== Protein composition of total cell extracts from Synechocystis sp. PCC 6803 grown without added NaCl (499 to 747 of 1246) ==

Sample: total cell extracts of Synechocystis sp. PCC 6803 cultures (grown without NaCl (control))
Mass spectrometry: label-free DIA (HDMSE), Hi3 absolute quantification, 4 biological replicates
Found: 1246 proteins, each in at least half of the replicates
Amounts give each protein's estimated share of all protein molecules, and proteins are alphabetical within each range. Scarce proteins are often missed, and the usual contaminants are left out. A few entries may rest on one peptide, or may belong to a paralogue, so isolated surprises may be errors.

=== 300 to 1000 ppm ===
gene name	protein name
alaS	Alanine--tRNA ligase
argB	Acetylglutamate kinase
aspC	Aspartate aminotransferase
carA	Carbamoyl phosphate synthase small chain
chlM	Magnesium-protoporphyrin O-methyltransferase
clpB2	Chaperone protein ClpB 2
clpP2	ATP-dependent Clp protease proteolytic subunit 2
cphB	Cyanophycinase
dfa3	Putative diflavin flavoprotein A 3
dxr	1-deoxy-D-xylulose 5-phosphate reductoisomerase
dxs	1-deoxy-D-xylulose-5-phosphate synthase
fusB	Elongation factor G 2
gabD	Probable succinate-semialdehyde dehydrogenase [NADP(+)]
gatC	Glutamyl-tRNA(Gln) amidotransferase subunit C
gdhA	NADP-specific glutamate dehydrogenase
glmS	Glutamine--fructose-6-phosphate aminotransferase [isomerizing]
gltA	Citrate synthase
hemH	Ferrochelatase
ileS	Isoleucine--tRNA ligase
infC	Translation initiation factor IF-3
leuD	3-isopropylmalate dehydratase small subunit
lpxA	Acyl-[acyl-carrier-protein]--UDP-N-acetylglucosamine O-acyltransferase
lysS	Lysine--tRNA ligase
mtnA	Methylthioribose-1-phosphate isomerase
ppc	Phosphoenolpyruvate carboxylase
proC	Pyrroline-5-carboxylate reductase
rbcR	Probable RuBisCO transcriptional regulator
sepF	Cell division protein SepF
sll0042	Methyl-accepting chemotaxis protein II
sll0209	Long-chain acyl-[acyl-carrier-protein] reductase
sll0272	Sll0272 protein
sll0314	Sll0314 protein
sll0518	Sll0518 protein
sll0712	Cysteine synthase
sll0764	High-affinity branched-chain amino acid transport ATP-binding protein
sll0781	Sll0781 protein
sll0827	Sll0827 protein
sll0915	Protease
sll0923	Exopolysaccharide export protein
sll1033	Sll1033 protein
sll1080	Sll1080 protein
sll1118	UPF0145 protein sll118
sll1150	Sll1150 protein
sll1218	Ycf39 protein
sll1380	Sll1380 protein
sll1491	Uncharacterized WD repeat-containing protein sll1491
sll1625	Succinate dehydrogenase iron-sulfur subunit (EC 1.3.5.1)
sll1699	Extracellular solute-binding protein
sll1949	Sll1949 protein
sll1981	Acetolactate synthase
slr0001	Slr0001 protein
slr0073	Sensory transduction histidine kinase
slr0148	Ferredoxin
slr0163	Pilin biogenesis protein
slr0369	Cation or drug efflux system protein
slr0420	Slr0420 protein
slr0575	Thylakoid membrane protein slr0575
slr0605	Slr0605 protein
slr0609	47 kD protein
slr0613	Slr0613 protein
slr0657	Aspartate kinase
slr0659	Oligopeptidase A
slr0719	Slr0719 protein
slr0721	Malic enzyme
slr0809	dTDP-glucose 4-6-dehydratase
slr0848	Slr0848 protein
slr1103	Slr1103 protein
slr1139	Thioredoxin-like protein slr1139
slr1207	Slr1207 protein
slr1272	Slr1272 protein
slr1322	Metalloprotease slr1322
slr1334	Slr1334 protein
slr1342	Slr1342 protein
slr1513	Membrane-associated protein slr1513
slr1540	Slr1540 protein
slr1609	Long-chain-fatty-acid CoA ligase
slr1694	Activator of photopigment and puc expression
slr1768	Slr1768 protein
slr1900	Slr1900 protein
slr1926	Slr1926 protein
slr1949	Thylakoid membrane protein slr1949
slr2005	Slr2005 protein
slr2070	Slr2070 protein
slr2088	Acetolactate synthase (EC 2.2.1.6)
ssl0294	UPF0426 protein ssl0294
ssl2296	Putative pterin-4-alpha-carbinolamine dehydratase
ssl2595	Ssl2595 protein
ssr0332	Ssr0332 protein
ssr2857	Ssr2857 protein
thyX	Flavin-dependent thymidylate synthase
trpE	Anthranilate synthase component 1
ureC	Urease subunit alpha
ycf3	Photosystem I assembly protein Ycf3
ycf39	Photosystem II assembly factor Ycf39

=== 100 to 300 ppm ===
symbol	name
apt	Adenine phosphoribosyltransferase
argS	Arginine--tRNA ligase
aroB	3-dehydroquinate synthase
asnS	Asparagine--tRNA ligase
atpB	ATP synthase subunit a
ccmK3	Carboxysome shell protein CcmK3
cpcS1	Chromophore lyase CpcS/CpeS 1
crtQ	Zeta-carotene desaturase
der	GTPase Der
dfa1	Diflavin flavoprotein A 1
dnaJ1	Chaperone protein DnaJ 1
dnaK3	Chaperone protein dnaK3
fabD	Malonyl CoA-acyl carrier protein transacylase
fabZ	3-hydroxyacyl-[acyl-carrier-protein] dehydratase FabZ
ffh	Signal recognition particle protein
frmA	S-(hydroxymethyl)glutathione dehydrogenase
ftsY	Signal recognition particle receptor FtsY
gcvT	Aminomethyltransferase
ggpS	Glucosylglycerol-phosphate synthase
gltX	Glutamate--tRNA ligase
glyQ	Glycine--tRNA ligase alpha subunit
hemA	Glutamyl-tRNA reductase
hisA	1-(5-phosphoribosyl)-5-[(5-phosphoribosylamino)methylideneamino] imidazole-4-carboxamide isomerase
hisZ	ATP phosphoribosyltransferase regulatory subunit
kaiB1	Circadian clock oscillator protein KaiB1
kaiC3	Circadian clock protein KaiC3
lepA	Elongation factor 4
lpxD	UDP-3-O-acylglucosamine N-acyltransferase
malQ	4-alpha-glucanotransferase
metG	Methionine--tRNA ligase
metH	Methionine synthase
mrp	Iron-sulfur cluster carrier protein
mtnP	S-methyl-5'-thioadenosine phosphorylase
murE	UDP-N-acetylmuramoyl-L-alanyl-D-glutamate--2,6-diaminopimelate ligase
ndbB	Demethylphylloquinone reductase NdbB
nhaS1	Low-affinity Na(+)/H(+) antiporter NhaS1
nhaS3	High-affinity Na(+)/H(+) antiporter NhaS3
ntcA	Global nitrogen regulator
pdxJ	Pyridoxine 5'-phosphate synthase
plsX	Phosphate acyltransferase
ppsA	Phosphoenolpyruvate synthase
prfA	Peptide chain release factor 1
prs	Ribose-phosphate pyrophosphokinase
purC	Phosphoribosylaminoimidazole-succinocarboxamide synthase
purD	Phosphoribosylamine--glycine ligase
purL	Phosphoribosylformylglycinamidine synthase subunit PurL
purQ	Phosphoribosylformylglycinamidine synthase subunit PurQ
purT	Formate-dependent phosphoribosylglycinamide formyltransferase
pyrE	Orotate phosphoribosyltransferase
pyrG	CTP synthase
pyrR	Bifunctional protein PyrR
rbfA	Ribosome-binding factor A
recA	Protein RecA
rpsS	Small ribosomal subunit protein uS19
secD	Protein translocase subunit SecD
secY	Protein translocase subunit SecY
sll0006	Aspartate aminotransferase
sll0038	PatA subfamily
sll0043	CheA like protein
sll0048	Sll0048 protein
sll0053	Biotin carboxylase (EC 6.3.4.14) (EC 6.4.1.2)
sll0064	Sll0064 protein
sll0086	Putative arsenical pump-driving ATPase
sll0136	Aminopeptidase P
sll0148	Sll0148 protein
sll0157	Sll0157 protein
sll0224	Sll0224 protein
sll0301	Sll0301 protein
sll0374	High-affinity branched-chain amino acid transport ATP-binding protein
sll0395	Sll0395 protein
sll0558	Ycf53-like protein
sll0623	Sll0623 protein
sll0887	Sll0887 protein
sll0921	NarL subfamily
sll1027	NADH-glutamate synthase small subunit
sll1127	1,4-dihydroxy-2-naphthoyl-CoA synthase (DHNA-CoA synthase) (EC 4.1.3.36)
sll1180	HlyB family
sll1226	Hydrogenase large subunit
sll1305	Sll1305 protein
sll1343	Aminopeptidase
sll1453	Nitrate transport protein NrtD
sll1530	Sll1530 protein
sll1581	GumB protein
sll1594	Rubisco operon transcriptional regulator
sll1641	Glutamate decarboxylase (EC 4.1.1.15)
sll1680	Sll1680 protein
sll1709	Glucose dehydrogenase
sll1735	Uncharacterized protein sll1735
sll1771	Sll1771 protein
sll1775	Sll1775 protein
sll1862	Sll1862 protein
sll1863	Sll1863 protein
sll1911	Sll1911 protein
sll2002	Sll2002 protein
slr0051	Carbonic anhydrase
slr0076	Iron-sulfur cluster assembly SufBD family protein slr0076
slr0146	Slr0146 protein
slr0242	Bacterioferritin comigratory protein
slr0250	Slr0250 protein
slr0260	Cob(I)alamin adenosyltransferase
slr0280	Slr0280 protein
slr0322	CheA like protein
slr0326	Slr0326 protein
slr0374	Cell division cycle protein
slr0376	Slr0376 protein
slr0398	Slr0398 protein
slr0467	Conserved component of ABC transporter for natural amino acids
slr0503	Ycf66-like protein
slr0583	Slr0583 protein
slr0600	Slr0600 protein
slr0624	Slr0624 protein
slr0637	Slr0637 protein
slr0677	Putative biopolymer transport protein ExbB-like 2
slr0739	Geranylgeranyl pyrophosphate synthase
slr0769	Slr0769 protein
slr0835	MoxR protein
slr0863	Metalloprotease slr0863
slr0869	Slr0869 protein
slr0891	N-acetylmuramoyl-L-alanine amidase
slr0907	Slr0907 protein
slr0929	Slr0929 protein
slr1042	CheY subfamily
slr1097	Slr1097 protein
slr1140	3-amino-5-hydroxybenzoic acid synthase
slr1143	Slr1143 protein
slr1150	Slr1150 protein
slr1173	Slr1173 protein
slr1240	Slr1240 protein
slr1258	Slr1258 protein
slr1261	Uncharacterized protein slr1261
slr1266	Slr1266 protein
slr1299	UDP-glucose 6-dehydrogenase (EC 1.1.1.22)
slr1331	Processing protease
slr1338	Slr1338 protein
slr1385	Slr1385 protein
slr1410	Uncharacterized WD repeat-containing protein slr1410
slr1438	Slr1438 protein
slr1533	Slr1533 protein
slr1557	Slr1557 protein
slr1617	Slr1617 protein
slr1763	Slr1763 protein
slr1796	Thylakoid membrane protein slr1796
slr1857	Glycogen operon protein GlgX
slr1877	5-oxo-1,2,5-tricarboxilic-3-penten acid decarboxilase/isomer
slr1962	Slr1962 protein
slr2041	Cell division response regulator DivK
slr2089	Squalene-hopene-cyclase
ssl0353	Ssl0353 protein
ssl0832	Ssl0832 protein
ssl3044	Hydrogenase component
ssl3364	Ssl3364 protein
ssr3122	Uncharacterized protein ssr3122
thf1	Protein Thf1
trpD	Anthranilate phosphoribosyltransferase
upp	Uracil phosphoribosyltransferase